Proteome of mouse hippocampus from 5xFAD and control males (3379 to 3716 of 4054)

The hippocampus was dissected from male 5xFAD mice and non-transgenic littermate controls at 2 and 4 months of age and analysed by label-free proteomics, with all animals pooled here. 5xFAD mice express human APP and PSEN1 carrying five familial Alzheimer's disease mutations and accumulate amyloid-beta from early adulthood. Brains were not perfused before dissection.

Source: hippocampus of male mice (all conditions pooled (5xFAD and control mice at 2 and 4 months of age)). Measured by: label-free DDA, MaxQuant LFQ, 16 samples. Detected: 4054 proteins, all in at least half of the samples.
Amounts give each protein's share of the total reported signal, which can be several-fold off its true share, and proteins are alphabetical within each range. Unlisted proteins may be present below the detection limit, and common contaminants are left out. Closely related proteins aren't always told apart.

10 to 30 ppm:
- Aatk, Serine/threonine-protein kinase LMTK1
- Ankrd13d, Ankyrin repeat domain-containing protein 13D
- Apbb1, Amyloid beta precursor protein binding family B member 1
- Arl6, ADP-ribosylation factor-like protein 6
- Atg5, Autophagy protein 5
- Atp6ap2, Renin receptor
- Babam1, BRISC and BRCA1-A complex member 1
- Bcar1, Breast cancer anti-estrogen resistance protein 1
- Cdh10, Cadherin-10
- Cherp, Calcium homeostasis endoplasmic reticulum protein
- Chmp5, Charged multivesicular body protein 5
- Cntnap4, Contactin-associated protein-like 4
- Crot, Peroxisomal carnitine O-octanoyltransferase
- Cstf2, Cleavage stimulation factor subunit 2
- Dhdh, Trans-1,2-dihydrobenzene-1,2-diol dehydrogenase
- Dis3l2, DIS3-like exonuclease 2
- Edil3, EGF-like repeat and discoidin I-like domain-containing protein 3
- Efr3a, Protein EFR3 homolog A
- Elmo1, Engulfment and cell motility protein 1
- Exoc6, Exocyst complex component 6
- Fibcd1, Fibrinogen C domain-containing protein 1
- Folh1, Glutamate carboxypeptidase 2
- Gpt, Alanine aminotransferase 1
- Hsd11b1, 11-beta-hydroxysteroid dehydrogenase 1
- Iglon5, IgLON family member 5
- Isca2, Iron-sulfur cluster assembly 2 homolog, mitochondrial
- Lrrc40, Leucine-rich repeat-containing protein 40
- Lyplal1, Lysophospholipase-like protein 1
- Mix23, Protein MIX23
- Mrpl37, Large ribosomal subunit protein mL37
- Ncstn, Nicastrin
- Nlrx1, NLR family member X1
- Nsmf, NMDA receptor synaptonuclear signaling and neuronal migration factor
- Pde4a, 3',5'-cyclic-AMP phosphodiesterase 4A
- Pigt, GPI-anchor transamidase component PIGT
- Pisd, Phosphatidylserine decarboxylase proenzyme, mitochondrial
- Pmm2, Phosphomannomutase 2
- Polr2a, DNA-directed RNA polymerase II subunit RPB1
- Q9D9H8, Mitochondrial protein C2orf69 homolog
- Rab22a, Ras-related protein Rab-22A
- Sash1, SAM and SH3 domain-containing protein 1
- Scarb2, Lysosome membrane protein 2
- Sec16a, Protein transport protein Sec16A
- Slc22a23, Solute carrier family 22 member 23
- Slc23a2, Solute carrier family 23 member 2
- Tars2, Threonine--tRNA ligase, mitochondrial
- Tbc1d9b, TBC1 domain family member 9B
- Tdrkh, Tudor and KH domain-containing protein
- Tmed4, Transmembrane emp24 domain-containing protein 4
- Tmem14c, Transmembrane protein 14C
- Trappc2l, Trafficking protein particle complex subunit 2-like protein
- Tuba8, Tubulin alpha-8 chain
- Tusc3, Dolichyl-diphosphooligosaccharide--protein glycosyltransferase subunit TUSC3
- Ubqln4, Ubiquilin-4
- Ubxn2b, UBX domain-containing protein 2B
- Xrn2, 5'-3' exoribonuclease 2
- Znf638, Zinc finger protein 638

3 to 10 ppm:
- Aamp, Angio-associated migratory cell protein
- Abhd11, sn-1-specific diacylglycerol lipase ABHD11
- Acot2, Acyl-coenzyme A thioesterase 2, mitochondrial
- Acsl4, Long-chain-fatty-acid--CoA ligase 4
- Adnp, Activity-dependent neuroprotector homeobox protein
- Ago1, Protein argonaute-1
- Akr1e2, 1,5-anhydro-D-fructose reductase
- Akt2, RAC-beta serine/threonine-protein kinase
- Aldh3b1, Aldehyde dehydrogenase family 3 member B1
- Ankh, Mineralization regulator ANKH
- Anpep, Aminopeptidase N
- Arfgap3, ADP-ribosylation factor GTPase-activating protein 3
- Armcx3, Armadillo repeat-containing X-linked protein 3
- Arpc1b, Actin-related protein 2/3 complex subunit 1B
- Arvcf, Splicing regulator ARVCF
- Bcat2, Branched-chain-amino-acid aminotransferase, mitochondrial
- Borcs7, BLOC-1-related complex subunit 7
- Brinp2, BMP/retinoic acid-inducible neural-specific protein 2
- C1ql3, Complement C1q-like protein 3
- Ca14, Carbonic anhydrase 14
- Cacnb2, Voltage-dependent L-type calcium channel subunit beta-2
- Cacng2, Voltage-dependent calcium channel gamma-2 subunit
- Camk2n1, Calcium/calmodulin-dependent protein kinase II inhibitor 1
- Ccz1, Vacuolar fusion protein CCZ1 homolog
- Cdc16, Cell division cycle protein 16 homolog
- Cdk17, Cyclin-dependent kinase 17
- Cdkn1b, Cyclin-dependent kinase inhibitor 1B
- Cdkn2aip, CDKN2A-interacting protein
- Ces1c, Carboxylesterase 1C
- Cfdp1, Craniofacial development protein 1
- Chchd2, Coiled-coil-helix-coiled-coil-helix domain-containing protein 2
- Chga, Chromogranin-A
- Chn1, N-chimaerin
- Cisd2, CDGSH iron-sulfur domain-containing protein 2
- Clcn4, H(+)/Cl(-) exchange transporter 4
- Cldn10, Claudin-10
- Clic1, Chloride intracellular channel protein 1
- Coa7, Cytochrome c oxidase assembly factor 7
- Col6a3, Collagen, type VI, alpha 3
- Commd2, COMM domain-containing protein 2
- Commd4, COMM domain-containing protein 4
- Commd5, COMM domain-containing protein 5
- Commd6, COMM domain-containing protein 6
- Commd9, COMM domain-containing protein 9
- Coq8a, Atypical kinase COQ8A, mitochondrial
- Cpd, Carboxypeptidase D
- Cpne5, Copine-5
- Csad, Cysteine sulfinic acid decarboxylase
- Csmd2, CUB and Sushi multiple domains 2
- Ctsz, Cathepsin Z
- Cuedc2, CUE domain-containing protein 2
- Custos, Protein CUSTOS
- Daam2, Disheveled-associated activator of morphogenesis 2
- Dcxr, L-xylulose reductase
- Ddn, Dendrin
- Ddx23, Probable ATP-dependent RNA helicase DDX23
- Dek, Protein DEK
- Dennd10, DENN domain-containing protein 10
- Dguok, Deoxyguanosine kinase, mitochondrial
- Dkc1, H/ACA ribonucleoprotein complex subunit DKC1
- Dnajb12, DnaJ homolog subfamily B member 12
- Dnajb14, DnaJ homolog subfamily B member 14
- Dnajc16, DnaJ homolog subfamily C member 16
- Dnajc3, DnaJ homolog subfamily C member 3
- Dnal1, Dynein axonemal light chain 1
- Dner, Delta and Notch-like epidermal growth factor-related receptor
- Doc2a, Double C2-like domain-containing protein alpha
- Dock7, Dedicator of cytokinesis protein 7
- Dpm1, Dolichol-phosphate mannosyltransferase subunit 1
- Edc3, Enhancer of mRNA-decapping protein 3
- Ehd4, EH domain-containing protein 4
- Eif2a, Eukaryotic translation initiation factor 2A
- Eif4ebp2, Eukaryotic translation initiation factor 4E-binding protein 2
- Emb, Embigin
- Emc3, ER membrane protein complex subunit 3
- Epha7, Ephrin type-A receptor 7
- Ephb3, Ephrin type-B receptor 3
- Eps15, Epidermal growth factor receptor substrate 15
- Eps8, Epidermal growth factor receptor kinase substrate 8
- Ergic3, Endoplasmic reticulum-Golgi intermediate compartment protein 3
- Erlec1, Endoplasmic reticulum lectin 1
- Esyt1, Extended synaptotagmin-1
- Extl2, Exostosin-like 2
- Fads2, Acyl-CoA 6-desaturase
- Faf1, FAS-associated factor 1
- Fbxl15, F-box/LRR-repeat protein 15
- Fdxr, NADPH:adrenodoxin oxidoreductase, mitochondrial
- Fibp, Acidic fibroblast growth factor intracellular-binding protein
- Fkbp1b, Peptidyl-prolyl cis-trans isomerase FKBP1B
- Fn1, Fibronectin
- Fubp3, Far upstream element (FUSE) binding protein 3
- Gabra3, Gamma-aminobutyric acid receptor subunit alpha-3
- Gba2, Non-lysosomal glucosylceramidase
- Gcat, 2-amino-3-ketobutyrate coenzyme A ligase, mitochondrial
- Gcc2, GRIP and coiled-coil domain-containing protein 2
- Get4, Golgi to ER traffic protein 4 homolog
- Gid8, Glucose-induced degradation protein 8 homolog
- GOLGA7B, Golgin subfamily A member 7B
- Golgb1, Golgin B1
- Golm2, Protein GOLM2
- Gpr37, Prosaposin receptor GPR37
- Gprin3, G protein-regulated inducer of neurite outgrowth 3
- Gstt1, Glutathione S-transferase theta-1
- Gyg1, Glycogenin-1
- Hddc2, 5'-deoxynucleotidase HDDC2
- Herc1, HECT-type E3 ubiquitin transferase
- Hmbs, Porphobilinogen deaminase
- Hscb, Iron-sulfur cluster co-chaperone protein HscB
- Igbp1, Immunoglobulin-binding protein 1
- Iqcb1, IQ calmodulin-binding motif-containing protein 1
- Irgm1, Immunity-related GTPase family M protein 1
- Islr2, Immunoglobulin superfamily containing leucine-rich repeat protein 2
- Jakmip1, Janus kinase and microtubule-interacting protein 1
- Jakmip2, Janus kinase and microtubule interacting protein 2
- Kcmf1, E3 ubiquitin-protein ligase KCMF1
- Kcnab1, Voltage-gated potassium channel subunit beta-1
- Kcnip2, A-type potassium channel modulatory protein KCNIP2
- Kdsr, 3-ketodihydrosphingosine reductase
- Kng1, Kininogen-1
- Kyat1, Kynurenine--oxoglutarate transaminase 1
- Lama1, Laminin subunit alpha-1
- Lamtor2, Ragulator complex protein LAMTOR2
- Larp6, La-related protein 6
- Lcp1, Plastin-2
- Lemd3, Inner nuclear membrane protein Man1
- Lims1, LIM and senescent cell antigen-like-containing domain protein 1
- Lpcat4, Lysophospholipid acyltransferase LPCAT4
- Lrfn1, Leucine-rich repeat and fibronectin type III domain-containing protein 1
- Lrrc20, Leucine-rich repeat-containing protein 20
- Lrrtm4, Leucine-rich repeat transmembrane neuronal protein 4
- Lrsam1, E3 ubiquitin-protein ligase LRSAM1
- Lsm14b, Protein LSM14 homolog B
- Lysmd1, LysM and putative peptidoglycan-binding domain-containing protein 1
- Maip1, m-AAA protease-interacting protein 1, mitochondrial
- Map4k4, Mitogen-activated protein kinase kinase kinase kinase 4
- Marchf5, E3 ubiquitin-protein ligase MARCHF5
- Matk, Megakaryocyte-associated tyrosine-protein kinase
- Mef2d, Myocyte-specific enhancer factor 2D
- Memo1, Protein MEMO1
- Mertk, Tyrosine-protein kinase Mer
- Mindy1, Ubiquitin carboxyl-terminal hydrolase MINDY-1
- Mindy2, Ubiquitin carboxyl-terminal hydrolase MINDY-2
- Mios, GATOR2 complex protein MIOS
- Mlip, Muscular LMNA-interacting protein
- Mlycd, Malonyl-CoA decarboxylase, mitochondrial
- Mpv17, Mitochondrial inner membrane protein Mpv17
- Mrpl1, Large ribosomal subunit protein uL1m
- Mrpl22, Large ribosomal subunit protein uL22m
- Mrpl3, Large ribosomal subunit protein uL3m
- Mrpl53, Large ribosomal subunit protein mL53
- Mrps2, Small ribosomal subunit protein uS2m
- Mrps23, Small ribosomal subunit protein mS23
- Mrps26, Small ribosomal subunit protein mS26
- Mrps5, Small ribosomal subunit protein uS5m
- Mrps6, Small ribosomal subunit protein bS6m
- Mrps7, Small ribosomal subunit protein uS7m
- Msi2, RNA-binding protein Musashi homolog 2
- Mtmr12, Myotubularin-related protein 12
- Mtrex, Exosome RNA helicase MTR4
- Mtss2, Protein MTSS 2
- Myg1, MYG1 exonuclease
- Naga, Alpha-N-acetylgalactosaminidase
- Nanp, N-acylneuraminate-9-phosphatase
- Ncoa7, Nuclear receptor coactivator 7
- Ndufaf1, Complex I intermediate-associated protein 30, mitochondrial
- Nhlrc2, NHL repeat-containing protein 2
- Nos1ap, Carboxyl-terminal PDZ ligand of neuronal nitric oxide synthase protein
- Nqo1, NAD(P)H dehydrogenase [quinone] 1
- Nrp2, Neuropilin-2
- Nudcd1, NudC domain-containing protein 1
- Nudt16, U8 snoRNA-decapping enzyme
- Nufip2, FMR1-interacting protein NUFIP2
- Nup54, Nuclear pore complex protein Nup54
- Ogfrl1, Opioid growth factor receptor-like protein 1
- Otud6b, Deubiquitinase OTUD6B
- Otud7a, OTU domain-containing protein 7A
- Oxa1l, Mitochondrial inner membrane protein OXA1L
- P2ry12, P2Y purinoceptor 12
- Pacs2, Phosphofurin acidic cluster sorting protein 2
- Pacsin3, Protein kinase C and casein kinase II substrate protein 3
- Pcbp3, Poly(rC)-binding protein 3
- Pcdhga4, Protocadherin gamma-A4
- Pfdn4, Prefoldin subunit 4
- Pfkfb2, 6-phosphofructo-2-kinase/fructose-2,6-bisphosphatase 2
- Phactr3, Phosphatase and actin regulator 3
- Phf5a, PHD finger-like domain-containing protein 5A
- Pik3r2, Phosphatidylinositol 3-kinase regulatory subunit beta
- Pitpnm3, Membrane-associated phosphatidylinositol transfer protein 3
- Plcb3, 1-phosphatidylinositol 4,5-bisphosphate phosphodiesterase beta-3
- Plekhg5, Pleckstrin homology domain-containing family G member 5
- Plppr3, Phospholipid phosphatase-related protein type 3
- Plscr3, Phospholipid scramblase 3
- Plxnc1, Plexin-C1
- Polr2b, DNA-directed RNA polymerase II subunit RPB2
- Porcn, Protein-serine O-palmitoleoyltransferase porcupine
- Ppip5k1, Inositol hexakisphosphate and diphosphoinositol-pentakisphosphate kinase 1
- Prkra, Interferon-inducible double-stranded RNA-dependent protein kinase activator A
- Psmg1, Proteasome assembly chaperone 1
- Ptp4a1, Protein tyrosine phosphatase type IVA 1
- Pym1, Partner of Y14 and mago
- R3hdm2, R3H domain-containing protein 2
- Rab30, Ras-related protein Rab-30
- Rabgef1, Rab5 GDP/GTP exchange factor
- Ralyl, RNA-binding Raly-like protein
- Ranbp6, Ran-binding protein 6
- Rap1b, Ras-related protein Rap-1b
- Rap2c, Ras-related protein Rap-2c
- Rars2, Probable arginine--tRNA ligase, mitochondrial
- Rbmx, RNA-binding motif protein, X chromosome
- Rmc1, Regulator of MON1-CCZ1 complex
- Rp2, Protein XRP2
- Rpa2, Replication protein A 32 kDa subunit
- Rpl22l1, Ribosomal protein eL22-like 1
- Rprd1a, Regulation of nuclear pre-mRNA domain-containing protein 1A
- Rtn4ip1, NAD(P)H oxidoreductase RTN4IP1, mitochondrial
- Rtn4r, Reticulon-4 receptor
- Rtn4rl2, Reticulon-4 receptor-like 2
- Rwdd1, RWD domain-containing protein 1
- Sardh, Sarcosine dehydrogenase, mitochondrial
- Sars2, Serine--tRNA ligase, mitochondrial
- Scn3b, Sodium channel regulatory subunit beta-3
- Scoc, Short coiled-coil protein
- Sdc4, Syndecan-4
- Shc3, SHC-transforming protein 3
- Skic8, Superkiller complex protein 8
- Slc25a31, ADP/ATP translocase 4
- Slc6a9, Sodium- and chloride-dependent glycine transporter 1
- Slc7a11, Cystine/glutamate transporter
- Smap, Small acidic protein
- Smarca5, SWI/SNF-related matrix-associated actin-dependent regulator of chromatin subfamily A member 5
- Sncg, Gamma-synuclein
- Snrpe, Small nuclear ribonucleoprotein E
- Snw1, SNW domain-containing protein 1
- Son, Protein SON
- Sos1, Son of sevenless homolog 1
- Spata2, Spermatogenesis-associated protein 2
- Sphk2, Sphingosine kinase 2
- Spon1, Spondin-1
- Spryd4, SPRY domain-containing protein 4
- Sra1, Steroid receptor RNA activator 1
- Ssbp1, Single-stranded DNA-binding protein, mitochondrial
- Stambp, STAM-binding protein
- Stk25, Serine/threonine-protein kinase 25
- Stk38l, Serine/threonine-protein kinase 38-like
- Tamm41, Phosphatidate cytidylyltransferase, mitochondrial
- Tax1bp1, Tax1-binding protein 1 homolog
- Tbc1d15, TBC1 domain family member 15
- Tbce, Tubulin-specific chaperone E
- Tbck, TBC domain-containing protein kinase-like protein
- Tbl2, Transducin beta-like protein 2
- Tgfbrap1, Transforming growth factor-beta receptor-associated protein 1
- Thtpa, Thiamine-triphosphatase
- Timm22, Mitochondrial import inner membrane translocase subunit Tim22
- Tle5, TLE family member 5
- Tm9sf4, Transmembrane 9 superfamily member 4
- Tma7, Translation machinery-associated protein 7
- Tmeff2, Tomoregulin-2
- Tmem163, Transmembrane protein 163
- Tmem63b, Mechanosensitive cation channel TMEM63B
- Tnpo1, Transportin-1
- Tspyl4, Testis-specific Y-encoded-like protein 4
- Ttc9b, Tetratricopeptide repeat protein 9B
- Tub, Tubby protein
- Ube2q1, Ubiquitin-conjugating enzyme E2 Q1
- Ube4a, Ubiquitin conjugation factor E4 A
- Ubl3, Ubiquitin-like protein 3
- Upf2, Regulator of nonsense transcripts 2
- Usp30, Ubiquitin carboxyl-terminal hydrolase 30
- Uvrag, UV radiation resistance-associated protein
- Vmp1, Vacuole membrane protein 1
- Vps13d, Vacuolar protein sorting 13D
- Vps39, Vam6/Vps39-like protein
- Vps41, Vacuolar protein sorting-associated protein 41 homolog
- Washc5, WASH complex subunit 5
- Wdr18, WD repeat-containing protein 18
- Wdr91, WD repeat-containing protein 91
- Yipf5, Protein YIPF5
- Zbtb18, Zinc finger and BTB domain-containing protein 18
- Zfand2b, AN1-type zinc finger protein 2B
- Zmpste24, CAAX prenyl protease 1 homolog
- Zranb2, Zinc finger Ran-binding domain-containing protein 2